**ABRACL Costars family protein ABRACL in Homo sapiens [Q9P1F3] (entries 1 to 219 of 658)**

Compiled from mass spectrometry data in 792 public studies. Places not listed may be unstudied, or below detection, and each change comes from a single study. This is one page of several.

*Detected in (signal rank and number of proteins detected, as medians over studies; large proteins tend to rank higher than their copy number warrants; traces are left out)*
teratoma	no. 90 of 3400 (1 study)
hepatic progenitor cells	no. 93 of 3400 (1 study)
memory T cells	no. 120 of 5500 (1 study)
hepatocyte-like cells	no. 98 of 3300 (1 study)
naive T cells	no. 140 of 5400 (1 study)
HCC1937 cells	no. 120 of 4100 (1 study)
BT-20 cells	no. 120 of 4000 (1 study)
colon cancer cells	no. 190 of 6100 (1 study)
HEK293T cells (Homo sapiens with Severe acute respiratory syndrome coronavirus 2)	no. 180 of 5200 (1 study)
RCC4 cells	no. 210 of 6300 (1 study)
QH cells	no. 160 of 3500 (1 study)
NLF cells	no. 170 of 3600 (1 study)
MDA-MB-415 cells	no. 180 of 4000 (1 study)
circulating osteoprogenitor cells	no. 150 of 2900 (1 study)
MEG-01 cells	no. 280 of 7400 (1 study)
prostate tumor orthograft (Homo sapiens with Mus musculus)	no. 180 of 3000 (1 study)
SK-MEL-239 cells	no. 230 of 4700 (1 study)
NBL-S cells	no. 210 of 3900 (1 study)
epithelial cells	no. 200 of 2900 (1 study)
endothelial colony forming cells	no. 340 of 8300 (1 study)
OCI cells	no. 210 of 2900 (1 study)
conventional CD4+ T cells	no. 220 of 3000 (1 study)
hESC-derived organoids	no. 360 of 7200 (1 study)
OVCAR-3 cells	no. 370 of 7300 (3 studies, 130 to 3000)
PL-21 cells	no. 340 of 5700 (1 study)
keratinocytes	no. 290 of 4100 (4 studies, 190 to 1500)
skin organoid epidermis	no. 400 of 7100 (1 study)
HMEC-1 cells	no. 290 of 3300 (1 study)
CD3+ T cells	no. 280 of 3100 (1 study)
intestinal epithelial cell monolayers	no. 390 of 5500 (1 study)
organotypic epidermis	no. 440 of 6700 (1 study)
H1975 cells	no. 300 of 3000 (1 study)
thymus	no. 310 of 3100 (1 study)
HGEK-16 gingival keratinocytes (Homo sapiens with Aggregatibacter actinomycetemcomitans)	no. 330 of 3300 (1 study)
lymphoma cell lines	no. 560 of 9100 (1 study)
regulatory T cells	no. 330 of 3100 (1 study)
OMM2.5 cells	no. 350 of 3400 (1 study)
HGEK-16 gingival keratinocytes (Homo sapiens with Aggregatibacter aphrophilus)	no. 360 of 3300 (1 study)
NB4 cells	no. 430 of 4900 (2 studies, 110 to 760)
Jurkat cells	no. 410 of 4400 (17 studies, middle half 160 to 1100)
jejunal mucosa	no. 540 of 6400 (1 study)
ChiPS4 cells	no. 420 of 3900 (1 study)
OV81.2 cells	no. 580 of 7200 (1 study)
platelets	no. 360 of 2600 (4 studies, 210 to 1200)
HGEK-16 gingival keratinocytes	no. 390 of 3100 (1 study)
BEAS-2B cells	no. 510 of 5100 (2 studies, 430 to 590)
MRC-5 cells	no. 430 of 3500 (1 study)
pancreatic cancer cell lines	no. 430 of 3500 (1 study)
neurons	no. 550 of 5800 (1 study)
SU-DIPGXIII cells	no. 370 of 2600 (1 study)
LP-1 cells	no. 660 of 8100 (1 study)
microglia	no. 630 of 7200 (1 study)
double-positive cells	no. 570 of 5800 (1 study)
MDA-MB-436 cells	no. 300 of 1600 (1 study)
Ramos cells	no. 510 of 4500 (5 studies, 120 to 560)
tumor interstitial fluid	no. 290 of 1400 (2 studies, 230 to 340)
blastocyst	no. 590 of 5800 (1 study)
tonsil	no. 470 of 3600 (2 studies, 300 to 640)
skeletal muscle interstitial fluid	no. 160 of 380 (1 study)
T cells	no. 470 of 3300 (4 studies, 50 to 2600)
jejunal enterocytes	no. 640 of 6200 (1 study)
THP-1 macrophages	no. 570 of 4800 (9 studies, middle half 470 to 1100)
monocyte-derived macrophages	no. 620 of 5700 (6 studies, 260 to 2200)
endometrium	no. 520 of 4000 (1 study)
umbilical cord blood	no. 390 of 2200 (1 study)
IMR-32 cells	no. 480 of 3200 (1 study)
iPSC-derived cardiomyocytes	no. 700 of 6500 (3 studies, 510 to 890)
tear fluid	no. 450 of 2700 (4 studies, 370 to 1200)
jejunal enteroids	no. 720 of 6700 (1 study)
Ishikawa cells	no. 550 of 3900 (1 study)
HGEK-16 gingival keratinocytes (Homo sapiens with Aggregatibacter aphrophilus with Aggregatibacter actinomycetemcomitans)	no. 510 of 3300 (1 study)
induced regulatory T cells	no. 520 of 3500 (1 study)
tumor-associated macrophages	no. 610 of 4700 (2 studies, 440 to 790)
AMO-1 cells	no. 660 of 5300 (1 study)
trophectoderm-like cells	no. 850 of 8600 (1 study)
activated CD4+ T cells	no. 540 of 3400 (1 study)
bronchoalveolar lavage fluid (Homo sapiens with Severe acute respiratory syndrome coronavirus 2)	no. 250 of 720 (1 study)
OCI-AML5 cells	no. 750 of 5900 (1 study)
IMR-90 cells	no. 840 of 7500 (1 study)
thyroid gland	no. 620 of 4000 (1 study)
KG-1a cells	no. 760 of 6000 (1 study)
MOLM-13 cells	no. 760 of 5800 (3 studies, 58 to 1400)
OPM-2 cells	no. 920 of 8100 (1 study)
iPSC-derived microglia	no. 530 of 2600 (2 studies, 260 to 790)
SW1463 cells	no. 970 of 8600 (1 study)
iPSC-derived myoblasts	no. 790 of 5700 (1 study)
leukocytes	no. 310 of 880 (1 study)
monocytes	no. 620 of 3400 (2 studies, 480 to 760)
colorectal tumor	no. 760 of 5100 (4 studies, 460 to 2700)
semen	no. 460 of 1800 (1 study)
ocular surface	no. 430 of 1600 (1 study)
HEL92.1.7 cells	no. 840 of 5800 (1 study)
PLB-985 cells	no. 850 of 5900 (1 study)
kidney organoids	no. 670 of 3500 (1 study)
U937 cells	no. 830 of 5400 (6 studies, 670 to 4400)
intestinal organoid monolayers (Homo sapiens with microbial community)	no. 910 of 6300 (1 study)
pelvis	no. 840 of 5400 (1 study)
THP-1 cells	no. 750 of 4200 (12 studies, middle half 510 to 1200)
bone marrow	no. 510 of 1900 (1 study)
AML cells	no. 920 of 6300 (2 studies, 690 to 1200)
blood neutrophils	no. 750 of 4100 (5 studies, 520 to 1900)
BeWo b30 cells	no. 750 of 4000 (1 study)
induced pluripotent stem cells	no. 1000 of 7300 (14 studies, middle half 440 to 1700)
ovarian tumor	no. 1000 of 7300 (3 studies, 650 to 4900)
OCI-AML2 cells	no. 880 of 5200 (2 studies, 720 to 1000)
22Rv1 cells	no. 870 of 5200 (5 studies, 380 to 3900)
cultured adipocytes	no. 940 of 6000 (1 study)
HepaRG cells	no. 570 of 2200 (3 studies, 180 to 770)
Flp-In 293 cells	no. 1100 of 7700 (1 study)
Mono-Mac-6 cells	no. 950 of 6000 (1 study)
neutrophils	no. 680 of 3000 (4 studies, 79 to 1000)
RPE1 cells	no. 760 of 3800 (4 studies, 680 to 1800)
vertebra	no. 950 of 5700 (1 study)
OCI-AML3 cells	no. 890 of 5100 (2 studies, 490 to 1300)
WM239A cells	no. 1100 of 7200 (1 study)
skin-derived mast cells	no. 820 of 4100 (1 study)
ME-1 cells	no. 980 of 5800 (1 study)
293T cells	no. 730 of 3200 (1 study)
Huh7 xenograft tumor (Homo sapiens with Mus musculus)	no. 860 of 4400 (1 study)
HL-60 cells	no. 790 of 3600 (4 studies, 360 to 1700)
HPAC cells	no. 840 of 4100 (2 studies, 740 to 930)
monocyte-derived mature dendritic cells (Homo sapiens with Human alphaherpesvirus 1)	no. 820 of 3900 (1 study)
SUM159PT cells	no. 960 of 5400 (2 studies, 350 to 1600)
menstrual blood-derived mesenchymal stem cells	no. 470 of 1300 (1 study)
leukemic stem/progenitor cells	no. 1200 of 7800 (1 study)
KG-1 cells	no. 1000 of 6000 (1 study)
alveolar type 2 epithelial cells	no. 680 of 2600 (1 study)
iPSC-derived endothelial cells	no. 1100 of 6700 (1 study)
A549-ACE2 cells (Homo sapiens with Severe acute respiratory syndrome-related coronavirus)	no. 1000 of 5700 (1 study)
lung endothelial cells	no. 1300 of 8500 (1 study)
CD4+CCR6+ T cells	no. 990 of 5000 (1 study)
Huh7 cells	no. 1200 of 7800 (4 studies, 590 to 5000)
SD-1 cells	no. 1100 of 5700 (1 study)
UT-7 cells	no. 1100 of 5900 (1 study)
N/TERT keratinocytes	no. 980 of 4700 (1 study)
colorectal cancer organoid cells	no. 990 of 4700 (2 studies, 130 to 1800)
PeTa cells	no. 880 of 3700 (1 study)
bone marrow leukemic blasts	no. 680 of 2200 (1 study)
MM6 cells	no. 1100 of 5900 (1 study)
THP-1 cells (Homo sapiens with Semliki Forest virus)	no. 1000 of 4900 (1 study)
saliva	no. 430 of 820 (1 study)
C3A cells	no. 880 of 3400 (1 study)
SIG-M5 cells	no. 1100 of 5800 (1 study)
umbilical vein endothelial cells	no. 960 of 4100 (4 studies, 290 to 1300)
monocyte-derived mature dendritic cells	no. 930 of 3900 (1 study)
iPSC-derived midbrain progenitor cells	no. 1200 of 6700 (1 study)
EOL-1 cells	no. 1100 of 5900 (1 study)
THP-1 cells (Homo sapiens with Mycobacterium marinum)	no. 830 of 3100 (1 study)
head and neck squamous cell carcinoma tumor	no. 1400 of 9200 (1 study)
CD8+ CAR-T cells	no. 1200 of 6400 (1 study)
hepatocyte spheroids	no. 850 of 3200 (3 studies, 660 to 1500)
kidney endothelial cells	no. 1400 of 8500 (1 study)
prefrontal cortex	no. 610 of 1600 (1 study)
HaCaT cells	no. 760 of 2500 (9 studies, middle half 680 to 1100)
bronchoalveolar lavage fluid	no. 650 of 1800 (3 studies, 520 to 690)
NCI-H292 cells	no. 690 of 2000 (1 study)
CD34+ hematopoietic stem/progenitor cells	no. 1300 of 7000 (1 study)
AC16 cells	no. 1200 of 6500 (2 studies, 1200 to 1300)
cardiac endothelial cells	no. 1400 of 8400 (1 study)
HEK293T cells	no. 1100 of 5500 (34 studies, middle half 690 to 1900)
blood outgrowth endothelial cells	no. 1400 of 8300 (1 study)
iPSC-derived macrophages	no. 1300 of 7200 (2 studies, 250 to 2400)
mature monocyte-derived dendritic cells (Homo sapiens with human herpesvirus 1)	no. 960 of 3800 (1 study)
PSN1 cells	no. 1500 of 8900 (1 study)
HEK293 cells	no. 1200 of 5400 (35 studies, middle half 690 to 2200)
RS4;11 cells	no. 1200 of 5800 (1 study)
A549-ACE2 cells	no. 1200 of 5400 (2 studies, 890 to 1400)
esophageal epithelium	no. 790 of 2500 (1 study)
sputum	no. 680 of 1800 (1 study)
brain endothelial cells	no. 1500 of 8500 (1 study)
A549-ACE2 cells (Homo sapiens with Severe acute respiratory syndrome coronavirus 2)	no. 1200 of 5400 (2 studies, 900 to 1500)
dermal interstitial fluid	no. 570 of 1300 (1 study)
peripheral blood leukemia cells	no. 1200 of 5600 (3 studies, 720 to 1600)
lentoid bodies	no. 1500 of 8700 (1 study)
mature monocyte-derived dendritic cells (Homo sapiens with human herpesvirus 2)	no. 1000 of 3800 (1 study)
pluripotent stem cells	no. 1200 of 5600 (1 study)
SKM-1 cells	no. 1300 of 6000 (1 study)
enteroids	no. 1300 of 6300 (1 study)
AML blasts	no. 1200 of 5000 (1 study)
T-REx-293 cells	no. 1400 of 7100 (2 studies, 1100 to 1700)
pluripotent stem cell-derived neurons	no. 1100 of 4100 (1 study)
CD4+ T cells	no. 1500 of 7700 (2 studies, 220 to 2700)
SET-2 cells	no. 1300 of 5900 (1 study)
bone marrow mesenchymal progenitor cells	no. 980 of 3500 (1 study)
AGS cells	no. 1200 of 5300 (3 studies, 1000 to 1400)
low-grade serous ovarian carcinoma cell lines	no. 1300 of 5500 (1 study)
SW480 cells	no. 1500 of 7500 (4 studies, 630 to 6100)
DLD-1 cells	no. 1400 of 6600 (5 studies, 940 to 2600)
monocyte-derived mature dendritic cells (Homo sapiens with Human alphaherpesvirus 2)	no. 1100 of 3900 (1 study)
colon organoids	no. 1000 of 3300 (3 studies, 380 to 1900)
hTERT RPE-1 cells	no. 1200 of 4900 (2 studies, 910 to 1500)
T-ALL cells	no. 1200 of 4800 (2 studies, 23 to 2400)
neural progenitor cells	no. 1300 of 5700 (5 studies, 750 to 1900)
blood platelets	no. 1000 of 3200 (3 studies, 470 to 1700)
HFF-1 cells	no. 1300 of 5400 (3 studies, 110 to 3400)
mobilized peripheral blood CD34+ cells	no. 1600 of 8300 (1 study)
SK-HEP-1 cells	no. 1100 of 3600 (1 study)
peripheral blood AML blasts	no. 1300 of 5500 (1 study)
peripheral blood mononuclear cells	no. 1400 of 5900 (2 studies, 41 to 2700)
CHLA-266 cells	no. 940 of 2700 (1 study)
blood plasma	no. 600 of 1100 (2 studies, 440 to 770)
iPSC-derived dopaminergic neurons	no. 1700 of 8800 (1 study)
skeletal muscle myotubes	no. 1100 of 3600 (1 study)
granulosa cells	no. 1100 of 3400 (3 studies, 1000 to 1800)
MKN cells	no. 870 of 2200 (1 study)
mural thrombus	no. 770 of 1700 (1 study)
2102Ep cells	no. 1000 of 3200 (1 study)
synovial fibroblasts	no. 870 of 2200 (1 study)
middle temporal gyrus	no. 1100 of 3200 (1 study)
MCF10A cells	no. 1300 of 4700 (6 studies, 220 to 2900)
induced neurons	no. 1400 of 5400 (2 studies, 700 to 2100)
MKL-1 cells (Homo sapiens with Merkel cell polyomavirus)	no. 1200 of 3900 (1 study)
temporal lobe	no. 1200 of 3800 (1 study)
BxPC-3 cells	no. 1100 of 3400 (2 studies)
sensorimotor cortex	no. 1100 of 3200 (1 study)
bronchial epithelial cells (Homo sapiens with Severe acute respiratory syndrome coronavirus 2)	no. 1400 of 5400 (1 study)
HUVEC-CS cells	no. 1500 of 5900 (1 study)
CD34+ bone marrow cells	no. 1200 of 4100 (1 study)
T47D cells	no. 1200 of 3600 (3 studies, 240 to 1500)